**Homo sapiens Serine/threonine-protein kinase PRP4 homolog (PRP4K) [Q13523] (entries 1 to 294 of 883)**

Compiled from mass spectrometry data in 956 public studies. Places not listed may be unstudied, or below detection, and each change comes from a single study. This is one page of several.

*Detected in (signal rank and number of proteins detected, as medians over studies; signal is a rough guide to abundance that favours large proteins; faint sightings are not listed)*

diffuse intrinsic pontine glioma cells — rank 140 of 2600 (1 study)
fibroblasts (Homo sapiens with Human betaherpesvirus 5) — rank 540 of 6900 (1 study)
iPSC-derived neural cells — rank 640 of 8300 (1 study)
iPSC-derived retinal pigment epithelium — rank 710 of 7600 (1 study)
Hep3B2.1-7 cells — rank 660 of 6600 (1 study)
Flp-In T-REx 293 cells — rank 760 of 8300 (1 study)
1BR3-hTERT cells — rank 740 of 7400 (1 study)
RC-K8 cells — rank 780 of 7800 (1 study)
cultured breast cell line — rank 750 of 6900 (1 study)
proximal tubular epithelial cells — rank 740 of 6400 (1 study)
colorectal cancer organoids — rank 790 of 6300 (2 studies, 500 to 1100)
WaGa cells (Homo sapiens with Merkel cell polyomavirus) — rank 650 of 4200 (1 study)
MOLT-4 cells — rank 760 of 5600 (2 studies, 560 to 960)
N/TERT-1 keratinocytes — rank 840 of 6900 (1 study)
COR-L24 cells — rank 940 of 8500 (1 study)
BT-20 cells — rank 920 of 8100 (1 study)
tumor — rank 810 of 6200 (1 study)
HFFF-TERT fibroblasts (Homo sapiens with human cytomegalovirus) — rank 800 of 5800 (1 study)
testis — rank 820 of 5700 (1 study)
U1 cells (Homo sapiens with Human immunodeficiency virus 1) — rank 870 of 6400 (1 study)
iPSC-derived neuronal cells — rank 960 of 7600 (1 study)
SW480 and SW620 cells — rank 670 of 3700 (1 study)
SNU-423 cells — rank 920 of 6600 (1 study)
A549 cells (Homo sapiens with Simian adenovirus Y25 with Severe acute respiratory syndrome coronavirus 2) — rank 900 of 6400 (1 study)
T-ALL cells — rank 790 of 4800 (2 studies, 600 to 970)
K029A cells — rank 930 of 6600 (1 study)
OV231 cells — rank 990 of 7200 (1 study)
JJN-3 cells — rank 1100 of 8400 (1 study)
OCI-Ly1 cells — rank 1000 of 7900 (1 study)
SEM cells — rank 1100 of 8100 (1 study)
Flp-In 293 cells — rank 1100 of 7700 (1 study)
HaCaT cells (Homo sapiens with Human alphaherpesvirus 1) — rank 920 of 5800 (1 study)
fibroblasts (Homo sapiens with Murine respirovirus) — rank 1000 of 7300 (1 study)
CD34+ hematopoietic stem/progenitor cells — rank 1000 of 7000 (1 study)
KYSE-270 cells — rank 1100 of 8300 (1 study)
TT cells — rank 1200 of 8100 (1 study)
ovarian clear cell carcinoma cells — rank 1000 of 6100 (1 study)
mesenchymal stem cells — rank 1100 of 6900 (2 studies, 430 to 1800)
Ewing sarcoma xenograft tumors (Homo sapiens with Mus musculus) — rank 1000 of 5600 (1 study)
embryoid bodies — rank 1100 of 7200 (1 study)
Hs 578T cells — rank 1000 of 5600 (2 studies)
MKL-1 cells (Homo sapiens with Merkel cell polyomavirus) — rank 850 of 3900 (1 study)
SF188 cells — rank 710 of 2800 (1 study)
cultured cancer cells — rank 1200 of 8300 (1 study)
PeTa cells — rank 840 of 3700 (1 study)
stem cell-derived cerebral organoids — rank 1100 of 5600 (1 study)
MDA-MB-468 cells — rank 1100 of 6200 (4 studies, 800 to 1300)
fibroblasts — rank 1200 of 7000 (4 studies, 780 to 2500)
A673 cells — rank 1100 of 5900 (2 studies, 150 to 2100)
peripheral blood leukemia cells — rank 1100 of 5600 (3 studies, 1000 to 1300)
KBM-7 cells — rank 1300 of 7500 (1 study)
SNU-C5 cells (Homo sapiens with Escherichia coli) — rank 1400 of 9100 (1 study)
A549 cells (Homo sapiens with Human adenovirus C serotype 5) — rank 1100 of 5600 (1 study)
astrocytes (Homo sapiens with Human immunodeficiency virus 1 with Severe acute respiratory syndrome coronavirus 2) — rank 1100 of 5600 (1 study)
MEL202 R625G-DEG cells — rank 1300 of 7900 (1 study)
LS180 cells — rank 1500 of 11000 (1 study)
tumor pericytes — rank 1100 of 5600 (1 study)
MRC-5 cells (Homo sapiens with Simian adenovirus Y25 with Severe acute respiratory syndrome coronavirus 2) — rank 1100 of 5900 (1 study)
1321N1 cells — rank 1600 of 11000 (1 study)
MCF7 and T47D cells — rank 1300 of 7400 (1 study)
A549 cells (Homo sapiens with Severe acute respiratory syndrome coronavirus 2) — rank 1200 of 6000 (2 studies, 1000 to 1300)
NCI-H1568 cells — rank 1300 of 7200 (1 study)
GSC456 glioblastoma stem cells — rank 1300 of 7000 (1 study)
HFFF2 cells (Homo sapiens with Human betaherpesvirus 5) — rank 1300 of 6800 (1 study)
A549-hACE2 cells (Homo sapiens with Severe acute respiratory syndrome coronavirus 2) — rank 1300 of 6700 (1 study)
MDA-MB-231-LM2 cells — rank 1200 of 5600 (1 study)
NCI-H929 cells — rank 1400 of 8500 (1 study)
SNU-C5 cells — rank 1400 of 8000 (1 study)
A549-hACE2 cells — rank 1300 of 6700 (1 study)
embryonic stem cells — rank 1300 of 7100 (6 studies, 1100 to 3300)
Mast97 cells — rank 1500 of 8700 (1 study)
BT-549 cells — rank 1300 of 7000 (3 studies, 950 to 1400)
HEK293T cells (Homo sapiens with Severe acute respiratory syndrome coronavirus 2) — rank 1100 of 5200 (1 study)
lung microvascular endothelial cells — rank 1100 of 4600 (1 study)
ARPE-19 cells — rank 1300 of 6600 (2 studies, 830 to 1800)
cervical squamous cell carcinoma cells — rank 1300 of 6300 (1 study)
pancreatic neuroendocrine neoplasm — rank 1300 of 7000 (1 study)
astrocytes (Homo sapiens with Severe acute respiratory syndrome coronavirus 2) — rank 1200 of 5600 (1 study)
breast — rank 1300 of 5900 (1 study)
peripheral blood AML blasts — rank 1200 of 5500 (1 study)
HFFF2 cells — rank 1400 of 6700 (1 study)
iPSC-derived astrocytes — rank 1400 of 6800 (3 studies, 1300 to 3400)
gastric cancer cell lines — rank 1500 of 7500 (1 study)
MAST109 cells — rank 1600 of 8700 (1 study)
astrocytes — rank 1300 of 5600 (1 study)
peripheral blood leukocytes — rank 1100 of 4100 (1 study)
293T cells (Homo sapiens with Severe acute respiratory syndrome coronavirus 2) — rank 1500 of 7600 (1 study)
HFFF-TERT fibroblasts (Homo sapiens with Human betaherpesvirus 5) — rank 1400 of 7000 (2 studies, 1100 to 1800)
CD4+CCR6+ T cells — rank 1200 of 5000 (1 study)
peripheral blood mononuclear cells — rank 1400 of 6100 (4 studies, 1200 to 2800)
cardiac organoids — rank 1400 of 6600 (1 study)
DKFZ-BT66 cells — rank 1300 of 5700 (1 study)
HBLAK cells — rank 860 of 2400 (1 study)
TEX cells — rank 1400 of 6800 (1 study)
DKFZ-BT40 cells — rank 1300 of 5600 (1 study)
urothelial cells (Homo sapiens with BK polyomavirus) — rank 1500 of 7500 (1 study)
MRC-5 cells — rank 1200 of 4700 (2 studies, 1100 to 1300)
A549 cells (Homo sapiens with Influenza B virus) — rank 1300 of 5300 (1 study)
low-grade serous ovarian cancer cells — rank 1000 of 3400 (1 study)
iPSC-derived cardiac cells — rank 1500 of 6800 (1 study)
CD4+ T cells — rank 1600 of 7700 (3 studies, 1600 to 1700)
P12-ICHIKAWA cells — rank 1000 of 3300 (1 study)
urothelial cells — rank 1600 of 7500 (1 study)
CHME3 cells — rank 1100 of 3800 (1 study)
cerebral organoids — rank 1400 of 5700 (6 studies, 680 to 2800)
neural progenitor cells — rank 1500 of 6500 (2 studies, 1300 to 1700)
bronchial epithelial cells — rank 1100 of 3700 (1 study)
T-REx-293 cells — rank 1500 of 7100 (2 studies, 1000 to 2000)
B cells — rank 1300 of 4900 (2 studies, 720 to 1800)
RT-112 cells — rank 930 of 2600 (2 studies, 670 to 1200)
H4 cells — rank 1300 of 5100 (1 study)
HLE-B3 cells — rank 1300 of 4600 (1 study)
AML blasts — rank 1300 of 5000 (1 study)
MDA-MB-435 cells — rank 850 of 2000 (1 study)
skin-derived mast cells — rank 1200 of 4100 (1 study)
WM239A cells — rank 1600 of 7200 (1 study)
HSMM-C3 cells — rank 1200 of 4100 (1 study)
memory T cells — rank 1400 of 5500 (1 study)
Kasumi-1 cells — rank 1300 of 4500 (3 studies, 1200 to 2500)
colon organoids — rank 1700 of 7500 (1 study)
293T cells — rank 1400 of 5400 (2 studies)
SU.86.86 cells — rank 1700 of 7900 (1 study)
KM12L4a cells — rank 1500 of 5600 (1 study)
foreskin fibroblasts — rank 1600 of 7200 (1 study)
thymus — rank 1100 of 3100 (1 study)
pericytes (Homo sapiens with Severe acute respiratory syndrome coronavirus 2) — rank 1600 of 6500 (1 study)
Ishikawa cells — rank 1400 of 5400 (2 studies, 1100 to 1800)
HSB-2 cells — rank 1100 of 3300 (1 study)
KARPAS-45 cells — rank 1100 of 3400 (1 study)
breast cell lines — rank 950 of 2300 (1 study)
GP2d cells — rank 1600 of 6200 (1 study)
cancer cell lines — rank 1700 of 6900 (2 studies, 1100 to 2200)
Ramos cells — rank 1500 of 5500 (4 studies, 1100 to 3200)
CD8+ CAR-T cells — rank 1600 of 6400 (1 study)
pericytes — rank 1600 of 6500 (1 study)
LOUCY cells — rank 1200 of 3600 (1 study)
SK-MEL-28 cells — rank 2100 of 11000 (1 study)
KCNR cells — rank 1900 of 8700 (1 study)
HT-1080 cells — rank 1600 of 6200 (4 studies, 1100 to 2300)
HPB-ALL cells — rank 1200 of 3200 (1 study)
ALL-SIL cells — rank 1200 of 3300 (1 study)
SK-MEL-147 cells — rank 1800 of 8000 (1 study)
HAP1 cells — rank 1700 of 7000 (12 studies, middle half 1400 to 2100)
OMM2.3 cells — rank 1200 of 3300 (1 study)
fibroblasts (Homo sapiens with human cytomegalovirus) — rank 1700 of 6600 (1 study)
renal proximal tubular epithelial cells — rank 1800 of 7500 (1 study)
kidney tubular epithelial cells — rank 2000 of 9200 (1 study)
HFFF-TERT fibroblasts — rank 1700 of 6900 (2 studies, 1600 to 1900)
MFM223 and MDA-MB-231 cells — rank 1700 of 6900 (1 study)
MIA PaCa-2 cells — rank 1600 of 6100 (9 studies, middle half 1300 to 1900)
HEK293 cells — rank 1600 of 6000 (45 studies, middle half 1300 to 2100)
iPSC-derived cardioids — rank 1400 of 4600 (1 study)
renal proximal tubular epithelial cells (Homo sapiens with BK polyomavirus) — rank 1800 of 7500 (1 study)
pericytes (Homo sapiens with Human immunodeficiency virus 1 with Severe acute respiratory syndrome coronavirus 2) — rank 1700 of 6500 (1 study)
acute myeloid leukemia cells — rank 1400 of 4300 (1 study)
HFFF-TERT fibroblasts (Homo sapiens with Vaccinia virus) — rank 1700 of 6900 (2 studies, 1500 to 2000)
OCI-AML3 cells — rank 1400 of 4300 (3 studies, 1100 to 2300)
K562 cells — rank 1600 of 5800 (23 studies, middle half 1300 to 2100)
lentoid bodies — rank 2000 of 8700 (1 study)
UT-7 cells — rank 1600 of 5900 (1 study)
Caco-2 cells — rank 1600 of 5700 (4 studies, 670 to 2100)
TIG-3 cells — rank 1700 of 6700 (1 study)
SK-BR-3 cells — rank 1600 of 5700 (2 studies, 1300 to 1900)
neural stem cells — rank 1900 of 8400 (2 studies, 1900 to 2000)
Merkel cell carcinoma xenograft tumor (Homo sapiens with Mus musculus) — rank 2200 of 11000 (1 study)
A549 cells (Homo sapiens with Influenza A virus) — rank 1800 of 7100 (4 studies, 830 to 2100)
ovarian carcinoma — rank 1400 of 4400 (1 study)
Ewing sarcoma cells — rank 1800 of 7300 (1 study)
iPSC-derived podocytes — rank 1300 of 3400 (1 study)
hTERT RPE-1 cells — rank 1800 of 7100 (3 studies, 1400 to 2600)
RPMI-8226 cells — rank 1700 of 6200 (2 studies, 1200 to 2200)
THP-1 macrophages (Homo sapiens with Vaccinia virus) — rank 1800 of 7200 (1 study)
T47D cells — rank 1600 of 5600 (5 studies, 930 to 2200)
lymphoma cell lines — rank 2100 of 9100 (1 study)
monocytes — rank 1400 of 3900 (1 study)
A431 cells — rank 2000 of 8000 (2 studies, 1400 to 2500)
SeAx cells — rank 1300 of 3500 (1 study)
glioma stem cells — rank 1800 of 7000 (3 studies, 1300 to 2400)
UPMD2 cells — rank 1200 of 3200 (1 study)
CCRF-CEM cells — rank 1300 of 3600 (1 study)
iPSC-derived astrocytes (Homo sapiens with JC polyomavirus) — rank 1900 of 7600 (1 study)
PC-3 and PC-3M cells — rank 1100 of 2600 (1 study)
SK-N-SH cells (Homo sapiens with Severe acute respiratory syndrome coronavirus 2) — rank 1500 of 4600 (1 study)
SW620 cells — rank 1800 of 6500 (5 studies, 1400 to 2800)
SH-SY5Y cells — rank 1900 of 7500 (13 studies, middle half 1300 to 2300)
HMC3 cells — rank 2000 of 8100 (2 studies, 980 to 3000)
SUM159PT cells — rank 1700 of 5600 (5 studies, 1000 to 2900)
Jurkat cells — rank 1800 of 6200 (17 studies, middle half 1600 to 2300)
naive T cells — rank 1600 of 5400 (1 study)
MCF-7 cells — rank 1800 of 6100 (22 studies, middle half 1300 to 2200)
KMS-34 cells — rank 1500 of 4700 (1 study)
MDA-MB-231 cells — rank 1500 of 4700 (32 studies, middle half 1400 to 2200)
HEK293 Flp-In cells — rank 2100 of 8400 (1 study)
JeKo-1 cells — rank 1700 of 5500 (1 study)
MD55A3 cells — rank 2000 of 7700 (1 study)
pancreatic cancer cells — rank 1800 of 6300 (3 studies, 1000 to 2400)
HCCLM3 cells — rank 1700 of 5800 (1 study)
LNCaP AI cells — rank 1900 of 6700 (1 study)
neurons — rank 1700 of 5800 (1 study)
U937 cells — rank 1700 of 5400 (6 studies, 920 to 2600)
BT-474 cells — rank 1800 of 5800 (4 studies, 910 to 2800)
induced pluripotent stem cells — rank 2000 of 7300 (18 studies, middle half 1600 to 2500)
Huh7 cells (Homo sapiens with Severe acute respiratory syndrome coronavirus 2) — rank 1800 of 5900 (2 studies, 1600 to 1900)
BJ-5ta cells — rank 1900 of 6400 (1 study)
PSN1 cells — rank 2200 of 8900 (1 study)
KM12 cells — rank 1700 of 5500 (2 studies, 1600 to 1900)
medulloblastoma — rank 2100 of 7700 (2 studies, 1800 to 2300)
RPE1 cells — rank 1700 of 5100 (2 studies, 1300 to 2000)
SW1990 cells — rank 2000 of 7000 (1 study)
colon cancer cells — rank 1800 of 6100 (1 study)
MelJuSo cells — rank 1700 of 5000 (2 studies, 1300 to 2000)
kidney tubulointerstitium — rank 2000 of 6800 (1 study)
MUTZ-3 cells — rank 1500 of 4200 (1 study)
EGI-1 cells — rank 1800 of 5800 (1 study)
AC16 cells (Homo sapiens with Severe acute respiratory syndrome coronavirus 2) — rank 1600 of 4400 (1 study)
double-positive cells — rank 1800 of 5800 (1 study)
LUHMES cells — rank 1600 of 4700 (2 studies, 1600 to 1700)
PEER cells — rank 1400 of 3400 (1 study)
NCI-H660 cells — rank 2300 of 9500 (1 study)
HaCaT cells — rank 2000 of 7100 (4 studies, 940 to 2700)
HL-60 cells — rank 1800 of 5700 (3 studies, 1200 to 3000)
bone marrow plasma cells — rank 1900 of 5900 (1 study)
Calu-3 cells (Homo sapiens with Severe acute respiratory syndrome coronavirus 2) — rank 2100 of 7400 (4 studies, 1400 to 3800)
CHP-212 cells — rank 1100 of 1900 (1 study)
OVCAR-3 cells — rank 2300 of 8700 (2 studies, 1600 to 2900)
OECM-1 cells — rank 2000 of 6700 (1 study)
QBI-293 cells — rank 2100 of 7000 (1 study)
NCI-H1975 cells — rank 1800 of 5500 (2 studies)
BxPC-3 cells — rank 1400 of 3400 (2 studies)
C-28/I2 cells — rank 1500 of 3800 (1 study)
LNCaP cells — rank 1900 of 6000 (7 studies, 820 to 3200)
HEK293T cells — rank 1800 of 5600 (40 studies, middle half 1100 to 2200)
UM-UC-3 cells — rank 1800 of 5200 (1 study)
NB4 cells — rank 1700 of 4900 (2 studies, 1100 to 2400)
AML cells — rank 1900 of 5800 (4 studies, 860 to 2700)
iPSC-derived microglia — rank 2000 of 6700 (2 studies, 1200 to 2800)
hESC-derived organoids — rank 2100 of 7200 (1 study)
HCT116 cells — rank 1900 of 5700 (27 studies, middle half 1500 to 2300)
melanoma — rank 2100 of 7300 (3 studies, 1800 to 3600)
intermediate monocytes — rank 1600 of 4100 (1 study)
glioblastoma cells — rank 2100 of 7200 (3 studies, 1000 to 2400)
OMM2.5 cells — rank 1500 of 3400 (1 study)
VCaP cells — rank 2000 of 6300 (2 studies, 1900 to 2100)
mammary xenograft tumor (Homo sapiens with Mus musculus) — rank 2300 of 8100 (1 study)
PNT1A cells — rank 1800 of 5300 (1 study)
H9 embryonic stem cells — rank 1700 of 4600 (1 study)
heart left ventricle — rank 1300 of 2500 (1 study)
medulloblastoma tumor — rank 2300 of 8300 (1 study)
T cells — rank 1600 of 3900 (4 studies, 1100 to 2200)
head and neck squamous cell carcinoma tumor — rank 2500 of 9200 (1 study)
OPM-2 cells — rank 2300 of 8100 (1 study)
D283 Med cells — rank 2500 of 9600 (1 study)
H441 cells — rank 2200 of 7600 (3 studies, 1200 to 3500)
U-87 MG cells — rank 2200 of 7400 (3 studies, 740 to 2700)
THP-1 cells — rank 1900 of 5100 (13 studies, middle half 1600 to 2400)
LP-1 cells — rank 2400 of 8100 (1 study)
HUVEC-CS cells — rank 2000 of 5900 (1 study)
EOL-1 cells — rank 2000 of 5900 (1 study)
RKO cells — rank 2100 of 6500 (6 studies, 940 to 3100)
MV4-11 cells — rank 2100 of 6300 (6 studies, 1200 to 2900)
cancer-associated fibroblasts — rank 2200 of 6700 (2 studies, 1800 to 2500)
CD34+ bone marrow cells — rank 1700 of 4100 (1 study)
BLM cells — rank 2300 of 7700 (1 study)
iPSC-derived neurons — rank 2200 of 6800 (6 studies, 1300 to 4300)
HepG2 cells — rank 2100 of 6200 (19 studies, middle half 1600 to 2400)
SK-HEP-1 cells — rank 1600 of 3600 (1 study)
Panc-1 cells — rank 2200 of 6600 (5 studies, 1700 to 3000)
iPSC-derived cardiomyocytes — rank 2100 of 6200 (5 studies, 1400 to 4300)
T24 cells — rank 2100 of 6100 (2 studies, 1100 to 3000)
OV81.2 cells — rank 2300 of 7200 (1 study)
MCF10A cells — rank 2100 of 6300 (7 studies, 860 to 2800)
Caco-2 cells (Homo sapiens with Severe acute respiratory syndrome coronavirus 2) — rank 1900 of 5100 (4 studies, 620 to 2200)
monocyte-derived macrophages — rank 2000 of 5700 (5 studies, 730 to 3500)
A375R cells — rank 2000 of 5600 (1 study)
low-grade serous ovarian carcinoma cell lines — rank 2000 of 5500 (1 study)
MOLT-16 cells — rank 1600 of 3400 (1 study)
glioblastoma stem cells — rank 1500 of 2900 (2 studies, 890 to 2000)
RMG-1 cells — rank 1400 of 2500 (1 study)
SET-2 cells — rank 2100 of 5900 (1 study)
AMO-1 cells — rank 1700 of 3900 (2 studies)
PC-3 cells — rank 2100 of 6000 (8 studies, middle half 1900 to 2500)
MM.1S cells — rank 2100 of 5900 (7 studies, 1000 to 2800)
A549 cells — rank 2200 of 6400 (21 studies, middle half 1100 to 2600)
SKOV3-IP1 cells — rank 2200 of 6300 (1 study)
KG-1 cells — rank 2100 of 6000 (1 study)
mobilized peripheral blood CD34+ cells — rank 2500 of 8300 (1 study)
A375 cells — rank 2100 of 5900 (12 studies, middle half 1800 to 3000)
HFF-1 cells — rank 2300 of 7200 (2 studies, 2000 to 2600)
trophectoderm-like cells — rank 2600 of 8600 (1 study)
NBL-S cells — rank 1700 of 3900 (1 study)
skin organoid epidermis — rank 2300 of 7100 (1 study)
retinal pigment epithelium — rank 2300 of 7100 (1 study)
endothelial cells — rank 1800 of 4300 (1 study)
THP-1 macrophages — rank 2000 of 4900 (7 studies, 1600 to 3400)